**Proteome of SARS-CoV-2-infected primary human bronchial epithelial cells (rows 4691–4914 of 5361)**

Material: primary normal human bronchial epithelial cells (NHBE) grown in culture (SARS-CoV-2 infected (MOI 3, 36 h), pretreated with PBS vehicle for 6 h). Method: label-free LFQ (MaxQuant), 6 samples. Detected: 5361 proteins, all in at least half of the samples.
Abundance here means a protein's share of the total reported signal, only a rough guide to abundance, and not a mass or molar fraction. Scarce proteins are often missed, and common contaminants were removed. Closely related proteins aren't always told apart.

4691. SLC4A1AP Kanadaptin [Q9BWU0]	3.2 ppm
4692. GIGYF1 GRB10-interacting GYF protein 1 [O75420]	3.2 ppm
4693. CCDC88A Girdin [Q3V6T2]	3.2 ppm
4694. MCL1 Induced myeloid leukemia cell differentiation protein Mcl-1 [Q07820]	3.2 ppm
4695. RBM34 RNA-binding protein 34 [P42696]	3.2 ppm
4696. RAMAC RNA guanine-N7 methyltransferase activating subunit [Q9BTL3]	3.2 ppm
4697. CLN6 Ceroid-lipofuscinosis neuronal protein 6 [Q9NWW5]	3.2 ppm
4698. EIF2D Eukaryotic translation initiation factor 2D [P41214]	3.2 ppm
4699. SELENOM Selenoprotein M [Q8WWX9]	3.2 ppm
4700. FHIP2B FHF complex subunit HOOK-interacting protein 2B [Q86V87]	3.2 ppm
4701. NSUN6 tRNA (cytosine(72)-C(5))-methyltransferase NSUN6 [Q8TEA1]	3.1 ppm
4702. FOXRED1 FAD-dependent oxidoreductase domain-containing protein 1 [Q96CU9]	3.1 ppm
4703. TDRKH Tudor and KH domain-containing protein [Q9Y2W6]	3.1 ppm
4704. MAEA E3 ubiquitin-protein transferase MAEA [Q7L5Y9]	3.1 ppm
4705. FAP Prolyl endopeptidase FAP [Q12884]	3.1 ppm
4706. LOXL2 Lysyl oxidase homolog 2 [Q9Y4K0]	3.1 ppm
4707. AP5Z1 AP-5 complex subunit zeta-1 [O43299]	3.1 ppm
4708. RREB1 Ras-responsive element-binding protein 1 [Q92766]	3.1 ppm
4709. WDFY3 WD repeat and FYVE domain-containing protein 3 [Q8IZQ1]	3.1 ppm
4710. ATL1 Atlastin-1 [Q8WXF7]	3.1 ppm
4711. CREB1 Cyclic AMP-responsive element-binding protein 1 [P16220]	3.1 ppm
4712. EXOG Nuclease EXOG, mitochondrial [Q9Y2C4]	3.1 ppm
4713. RMND5A E3 ubiquitin-protein transferase RMND5A [Q9H871]	3.1 ppm
4714. MTPAP Poly(A) RNA polymerase, mitochondrial [Q9NVV4]	3.1 ppm
4715. RNF13 E3 ubiquitin-protein ligase RNF13 [O43567]	3.1 ppm
4716. MOCS2 Molybdopterin synthase catalytic subunit [O96007]	3.1 ppm
4717. RPF1 Ribosome production factor 1 [Q9H9Y2]	3.1 ppm
4718. SGSH N-sulphoglucosamine sulphohydrolase [P51688]	3.1 ppm
4719. TLK2 Serine/threonine-protein kinase tousled-like 2 [Q86UE8]	3.1 ppm
4720. CWF19L1 CWF19-like protein 1 [Q69YN2]	3.1 ppm
4721. POLR3E DNA-directed RNA polymerase III subunit RPC5 [Q9NVU0]	3.1 ppm
4722. SYNJ2 Synaptojanin-2 [O15056]	3.1 ppm
4723. ALKBH5 RNA demethylase ALKBH5 [Q6P6C2]	3.1 ppm
4724. TGFBR1 TGF-beta receptor type-1 [P36897]	3.1 ppm
4725. ZNF384 Zinc finger protein 384 [Q8TF68]	3.1 ppm
4726. WDR45 WD repeat domain phosphoinositide-interacting protein 4 [Q9Y484]	3.1 ppm
4727. ADAMTSL4 ADAMTS-like protein 4 [Q6UY14]	3 ppm
4728. MED25 Mediator of RNA polymerase II transcription subunit 25 [Q71SY5]	3 ppm
4729. ELOA Elongin-A [Q14241]	3 ppm
4730. DNAJC9 DnaJ homolog subfamily C member 9 [Q8WXX5]	3 ppm
4731. CTDSP1/CTDSPL Carboxy-terminal domain RNA polymerase II polypeptide A small phosphatase 1 [Q9GZU7]	3 ppm
4732. TTI1 TELO2-interacting protein 1 homolog [O43156]	3 ppm
4733. TNFRSF10A Tumor necrosis factor receptor superfamily member 10A [O00220]	3 ppm
4734. SEMA3A Semaphorin-3A [Q14563]	3 ppm
4735. LRRC20 Leucine-rich repeat-containing protein 20 [Q8TCA0]	3 ppm
4736. MFSD6 Major facilitator superfamily domain-containing protein 6 [Q6ZSS7]	3 ppm
4737. HLCS Biotin--protein ligase [P50747]	3 ppm
4738. ADGRL2 Adhesion G protein-coupled receptor L2 [O95490]	3 ppm
4739. MUL1 Mitochondrial ubiquitin ligase activator of NFKB 1 [Q969V5]	3 ppm
4740. PCSK9 Proprotein convertase subtilisin/kexin type 9 [Q8NBP7]	3 ppm
4741. KIAA1143 Uncharacterized protein KIAA1143 [Q96AT1]	3 ppm
4742. GSK3A Glycogen synthase kinase-3 alpha [P49840]	3 ppm
4743. GPT2 Alanine aminotransferase 2 [Q8TD30]	3 ppm
4744. BAG4 BAG family molecular chaperone regulator 4 [O95429]	3 ppm
4745. POM121C/POM121B Nuclear envelope pore membrane protein POM 121C [A8CG34]	3 ppm
4746. CYBC1 Cytochrome b-245 chaperone 1 [Q9BQA9]	3 ppm
4747. SLC9A6 Sodium/hydrogen exchanger 6 [Q92581]	3 ppm
4748. RBX1 E3 ubiquitin-protein ligase RBX1 [P62877]	3 ppm
4749. NR2C2AP Nuclear receptor 2C2-associated protein [Q86WQ0]	3 ppm
4750. PCF11 Pre-mRNA cleavage complex 2 protein Pcf11 [O94913]	3 ppm
4751. RBM7 RNA-binding protein 7 [Q9Y580]	3 ppm
4752. ARMC9 LisH domain-containing protein ARMC9 [Q7Z3E5]	3 ppm
4753. 1a Replicase polyprotein 1a [P0C6U8] from Severe acute respiratory syndrome coronavirus	3 ppm
4754. NTN4 Netrin-4 [Q9HB63]	3 ppm
4755. COL16A1 Collagen alpha-1(XVI) chain [Q07092]	2.9 ppm
4756. SPRY4 Protein sprouty homolog 4 [Q9C004]	2.9 ppm
4757. RGPD3/RGPD4 RanBP2-like and GRIP domain-containing protein 3 [A6NKT7]	2.9 ppm
4758. HLA-E HLA class I histocompatibility antigen, alpha chain E [P13747]	2.9 ppm
4759. TFCP2/TFCP2L1 Alpha-globin transcription factor CP2 [Q12800]	2.9 ppm
4760. SCCPDH Saccharopine dehydrogenase-like oxidoreductase [Q8NBX0]	2.9 ppm
4761. BRI3BP BRI3-binding protein [Q8WY22]	2.9 ppm
4762. CCDC120 Coiled-coil domain-containing protein 120 [Q96HB5]	2.9 ppm
4763. GOLPH3L Golgi phosphoprotein 3-like [Q9H4A5]	2.9 ppm
4764. RNF2 E3 ubiquitin-protein ligase RING2 [Q99496]	2.9 ppm
4765. ANKRD50 Ankyrin repeat domain-containing protein 50 [Q9ULJ7]	2.9 ppm
4766. TMA16 Translation machinery-associated protein 16 [Q96EY4]	2.9 ppm
4767. GJA1 Gap junction alpha-1 protein [P17302]	2.9 ppm
4768. SEC11C Signal peptidase complex catalytic subunit SEC11C [Q9BY50]	2.9 ppm
4769. ZNF281 Zinc finger protein 281 [Q9Y2X9]	2.9 ppm
4770. CCNY Cyclin-Y [Q8ND76]	2.9 ppm
4771. LENG9 Leukocyte receptor cluster member 9 [Q96B70]	2.9 ppm
4772. NELFCD Negative elongation factor C/D [Q8IXH7]	2.9 ppm
4773. INIP SOSS complex subunit C [Q9NRY2]	2.9 ppm
4774. SLC7A6OS Probable RNA polymerase II nuclear localization protein SLC7A6OS [Q96CW6]	2.9 ppm
4775. MSRB2 Methionine-R-sulfoxide reductase B2, mitochondrial [Q9Y3D2]	2.9 ppm
4776. PIP4K2A Phosphatidylinositol 5-phosphate 4-kinase type-2 alpha [P48426]	2.9 ppm
4777. NAA16 N-alpha-acetyltransferase 16, NatA auxiliary subunit [Q6N069]	2.9 ppm
4778. IGFBP2 Insulin-like growth factor-binding protein 2 [P18065]	2.9 ppm
4779. ETV6 Transcription factor ETV6 [P41212]	2.9 ppm
4780. CADM4 Cell adhesion molecule 4 [Q8NFZ8]	2.9 ppm
4781. PARG Poly(ADP-ribose) glycohydrolase [Q86W56]	2.8 ppm
4782. DEF8 Differentially expressed in FDCP 8 homolog [Q6ZN54]	2.8 ppm
4783. SREK1IP1 Protein SREK1IP1 [Q8N9Q2]	2.8 ppm
4784. MARF1 Meiosis regulator and mRNA stability factor 1 [Q9Y4F3]	2.8 ppm
4785. MTMR10 Myotubularin-related protein 10 [Q9NXD2]	2.8 ppm
4786. MPDU1 Mannose-P-dolichol utilization defect 1 protein [O75352]	2.8 ppm
4787. FAIM Fas apoptotic inhibitory molecule 1 [Q9NVQ4]	2.8 ppm
4788. KIAA0319L Dyslexia-associated protein KIAA0319-like protein [Q8IZA0]	2.8 ppm
4789. POGLUT1 Protein O-glucosyltransferase 1 [Q8NBL1]	2.8 ppm
4790. C9orf78 Splicing factor C9orf78 [Q9NZ63]	2.8 ppm
4791. HGH1 Protein HGH1 homolog [Q9BTY7]	2.8 ppm
4792. APTX Aprataxin [Q7Z2E3]	2.8 ppm
4793. ST7 Suppressor of tumorigenicity 7 protein [Q9NRC1]	2.8 ppm
4794. SMCR8 Guanine nucleotide exchange protein SMCR8 [Q8TEV9]	2.8 ppm
4795. ENOSF1 Mitochondrial enolase superfamily member 1 [Q7L5Y1]	2.8 ppm
4796. EPHA1 Ephrin type-A receptor 1 [P21709]	2.7 ppm
4797. IBA57 Iron-sulfur cluster assembly factor IBA57, mitochondrial [Q5T440]	2.7 ppm
4798. SLC1A4 Neutral amino acid transporter A [P43007]	2.7 ppm
4799. USP40 Ubiquitin carboxyl-terminal hydrolase 40 [Q9NVE5]	2.7 ppm
4800. FASTKD5 FAST kinase domain-containing protein 5, mitochondrial [Q7L8L6]	2.7 ppm
4801. NAT1 Arylamine N-acetyltransferase 1 [P18440]	2.7 ppm
4802. POP4 Ribonuclease P protein subunit p29 [O95707]	2.7 ppm
4803. DUT Deoxyuridine 5'-triphosphate nucleotidohydrolase, mitochondrial [P33316]	2.7 ppm
4804. SIKE1 Suppressor of IKBKE 1 [Q9BRV8]	2.7 ppm
4805. CACUL1 CDK2-associated and cullin domain-containing protein 1 [Q86Y37]	2.7 ppm
4806. BCL2L1 Bcl-2-like protein 1 [Q07817]	2.7 ppm
4807. NCAPH Condensin complex subunit 2 [Q15003]	2.7 ppm
4808. FEZ2 Fasciculation and elongation protein zeta-2 [Q9UHY8]	2.7 ppm
4809. TSC22D1 TSC22 domain family protein 1 [Q15714]	2.7 ppm
4810. CTNNBIP1 Beta-catenin-interacting protein 1 [Q9NSA3]	2.7 ppm
4811. SNX14 Sorting nexin-14 [Q9Y5W7]	2.7 ppm
4812. TUBGCP6 Gamma-tubulin complex component 6 [Q96RT7]	2.7 ppm
4813. L1CAM Neural cell adhesion molecule L1 [P32004]	2.7 ppm
4814. TDRP Testis development-related protein [Q86YL5]	2.7 ppm
4815. MOCS3 Adenylyltransferase and sulfurtransferase MOCS3 [O95396]	2.7 ppm
4816. GTPBP10 GTP-binding protein 10 [A4D1E9]	2.7 ppm
4817. AP4M1 AP-4 complex subunit mu-1 [O00189]	2.7 ppm
4818. CELF2 CUGBP Elav-like family member 2 [O95319]	2.6 ppm
4819. PFDN4 Prefoldin subunit 4 [Q9NQP4]	2.6 ppm
4820. ISYNA1 Inositol-3-phosphate synthase 1 [Q9NPH2]	2.6 ppm
4821. CCDC97 Coiled-coil domain-containing protein 97 [Q96F63]	2.6 ppm
4822. MED29 Mediator of RNA polymerase II transcription subunit 29 [Q9NX70]	2.6 ppm
4823. GTF2B Transcription initiation factor IIB [Q00403]	2.6 ppm
4824. BIRC2 Baculoviral IAP repeat-containing protein 2 [Q13490]	2.6 ppm
4825. COX15 Heme A synthase COX15 [Q7KZN9]	2.6 ppm
4826. GLIPR1 Glioma pathogenesis-related protein 1 [P48060]	2.6 ppm
4827. NR3C1 Glucocorticoid receptor [P04150]	2.6 ppm
4828. TIMM13 Mitochondrial import inner membrane translocase subunit Tim13 [Q9Y5L4]	2.6 ppm
4829. ZC3HC1 Zinc finger C3HC-type protein 1 [Q86WB0]	2.6 ppm
4830. BRAF Serine/threonine-protein kinase B-raf [P15056]	2.6 ppm
4831. NUDT14 Uridine diphosphate glucose pyrophosphatase NUDT14 [O95848]	2.6 ppm
4832. DAXX Death domain-associated protein 6 [Q9UER7]	2.6 ppm
4833. TAF7 Transcription initiation factor TFIID subunit 7 [Q15545]	2.6 ppm
4834. APOE Apolipoprotein E [P02649]	2.6 ppm
4835. SMYD3 Histone-lysine N-methyltransferase SMYD3 [Q9H7B4]	2.6 ppm
4836. MAX Protein max [P61244]	2.6 ppm
4837. SULT1A4/SULT1A3 Sulfotransferase 1A4 [P0DMN0]	2.6 ppm
4838. ST6GALNAC2 Alpha-N-acetylgalactosaminide alpha-2,6-sialyltransferase 2 [Q9UJ37]	2.6 ppm
4839. FAM89B Leucine repeat adapter protein 25 [Q8N5H3]	2.6 ppm
4840. ADGRE5 Adhesion G protein-coupled receptor E5 [P48960]	2.6 ppm
4841. UNC119B Protein unc-119 homolog B [A6NIH7]	2.6 ppm
4842. TPCN1 Two pore channel protein 1 [Q9ULQ1]	2.6 ppm
4843. COX7A2 Cytochrome c oxidase subunit 7A2, mitochondrial [P14406]	2.6 ppm
4844. GLIPR2 Golgi-associated plant pathogenesis-related protein 1 [Q9H4G4]	2.6 ppm
4845. DNAJB4 DnaJ homolog subfamily B member 4 [Q9UDY4]	2.6 ppm
4846. NGLY1 Peptide-N(4)-(N-acetyl-beta-glucosaminyl)asparagine amidase [Q96IV0]	2.5 ppm
4847. TAF10 Transcription initiation factor TFIID subunit 10 [Q12962]	2.5 ppm
4848. CAMLG Guided entry of tail-anchored proteins factor CAMLG [P49069]	2.5 ppm
4849. EFCAB14 EF-hand calcium-binding domain-containing protein 14 [O75071]	2.5 ppm
4850. POP7 Ribonuclease P protein subunit p20 [O75817]	2.5 ppm
4851. PNO1 RNA-binding protein PNO1 [Q9NRX1]	2.5 ppm
4852. PSMB9 Proteasome subunit beta type-9 [P28065]	2.5 ppm
4853. NAGLU Alpha-N-acetylglucosaminidase [P54802]	2.5 ppm
4854. LZTR1 Leucine-zipper-like transcriptional regulator 1 [Q8N653]	2.5 ppm
4855. SDK2 Protein sidekick-2 [Q58EX2]	2.5 ppm
4856. CLMN Calmin [Q96JQ2]	2.5 ppm
4857. APPL2 DCC-interacting protein 13-beta [Q8NEU8]	2.5 ppm
4858. PLEKHA7 Pleckstrin homology domain-containing family A member 7 [Q6IQ23]	2.5 ppm
4859. MON1B Vacuolar fusion protein MON1 homolog B [Q7L1V2]	2.5 ppm
4860. DHX37 Probable ATP-dependent RNA helicase DHX37 [Q8IY37]	2.5 ppm
4861. CST6 Cystatin-M [Q15828]	2.5 ppm
4862. TRMT10A tRNA methyltransferase 10 homolog A [Q8TBZ6]	2.5 ppm
4863. KDM5C/KDM5D Lysine-specific demethylase 5C [P41229]	2.5 ppm
4864. RBMS1 RNA-binding motif, single-stranded-interacting protein 1 [P29558]	2.5 ppm
4865. NNMT Nicotinamide N-methyltransferase [P40261]	2.5 ppm
4866. ATP8B1 Phospholipid-transporting ATPase IC [O43520]	2.5 ppm
4867. MED23 Mediator of RNA polymerase II transcription subunit 23 [Q9ULK4]	2.5 ppm
4868. AP5S1 AP-5 complex subunit sigma-1 [Q9NUS5]	2.5 ppm
4869. GPR108 Protein GPR108 [Q9NPR9]	2.5 ppm
4870. NOL11 Nucleolar protein 11 [Q9H8H0]	2.5 ppm
4871. PHLDB3 Pleckstrin homology-like domain family B member 3 [Q6NSJ2]	2.5 ppm
4872. CYLD Ubiquitin carboxyl-terminal hydrolase CYLD [Q9NQC7]	2.5 ppm
4873. ST3GAL1/ST3GAL2 CMP-N-acetylneuraminate-beta-galactosamide-alpha-2,3-sialyltransferase 1 [Q11201]	2.5 ppm
4874. IRF2BP1 Interferon regulatory factor 2-binding protein 1 [Q8IU81]	2.5 ppm
4875. ORMDL1 ORM1-like protein 1 [Q9P0S3]	2.5 ppm
4876. RRP15 RRP15-like protein [Q9Y3B9]	2.5 ppm
4877. GPR180 Integral membrane protein GPR180 [Q86V85]	2.5 ppm
4878. SNX8 Sorting nexin-8 [Q9Y5X2]	2.5 ppm
4879. CLK1 Dual specificity protein kinase CLK1 [P49759]	2.5 ppm
4880. LRRC8E Volume-regulated anion channel subunit LRRC8E [Q6NSJ5]	2.5 ppm
4881. ELF1 ETS-related transcription factor Elf-1 [P32519]	2.5 ppm
4882. KAT8 Histone acetyltransferase KAT8 [Q9H7Z6]	2.4 ppm
4883. MMTAG2 Multiple myeloma tumor-associated protein 2 [Q9BU76]	2.4 ppm
4884. TMEM154 Transmembrane protein 154 [Q6P9G4]	2.4 ppm
4885. SFXN4 Sideroflexin-4 [Q6P4A7]	2.4 ppm
4886. DSE Dermatan-sulfate epimerase [Q9UL01]	2.4 ppm
4887. DENND6A Protein DENND6A [Q8IWF6]	2.4 ppm
4888. IREB2 Iron-responsive element-binding protein 2 [P48200]	2.4 ppm
4889. AFAP1L1 Actin filament-associated protein 1-like 1 [Q8TED9]	2.4 ppm
4890. POU2F1 POU domain, class 2, transcription factor 1 [P14859]	2.4 ppm
4891. CBLL1 E3 ubiquitin-protein ligase Hakai [Q75N03]	2.4 ppm
4892. PPAN Suppressor of SWI4 1 homolog [Q9NQ55]	2.4 ppm
4893. TBC1D8B TBC1 domain family member 8B [Q0IIM8]	2.4 ppm
4894. GPS2 G protein pathway suppressor 2 [Q13227]	2.4 ppm
4895. ZBTB7A Zinc finger and BTB domain-containing protein 7A [O95365]	2.4 ppm
4896. RANGRF Ran guanine nucleotide release factor [Q9HD47]	2.4 ppm
4897. PPCDC Phosphopantothenoylcysteine decarboxylase [Q96CD2]	2.4 ppm
4898. CWC22 Pre-mRNA-splicing factor CWC22 homolog [Q9HCG8]	2.4 ppm
4899. SIRT6 NAD-dependent protein deacylase sirtuin-6 [Q8N6T7]	2.4 ppm
4900. RNF11 RING finger protein 11 [Q9Y3C5]	2.4 ppm
4901. CREBBP CREB-binding protein [Q92793]	2.4 ppm
4902. NTAQ1 Protein N-terminal glutamine amidohydrolase [Q96HA8]	2.4 ppm
4903. MCOLN1 Mucolipin-1 [Q9GZU1]	2.4 ppm
4904. DIMT1 Dimethyladenosine transferase [Q9UNQ2]	2.4 ppm
4905. GEMIN2 Gem-associated protein 2 [O14893]	2.4 ppm
4906. CNPY4 Protein canopy homolog 4 [Q8N129]	2.4 ppm
4907. TRABD TraB domain-containing protein [Q9H4I3]	2.4 ppm
4908. TUSC1 Tumor suppressor candidate gene 1 protein [Q2TAM9]	2.4 ppm
4909. TIMM8A Mitochondrial import inner membrane translocase subunit Tim8 A [O60220]	2.4 ppm
4910. TBCEL Tubulin-specific chaperone cofactor E-like protein [Q5QJ74]	2.4 ppm
4911. EARS2 Nondiscriminating glutamyl-tRNA synthetase EARS2, mitochondrial [Q5JPH6]	2.4 ppm
4912. MARVELD2 MARVEL domain-containing protein 2 [Q8N4S9]	2.3 ppm
4913. GATC Glutamyl-tRNA(Gln) amidotransferase subunit C, mitochondrial [O43716]	2.3 ppm
4914. ENC1 Ectoderm-neural cortex protein 1 [O14682]	2.3 ppm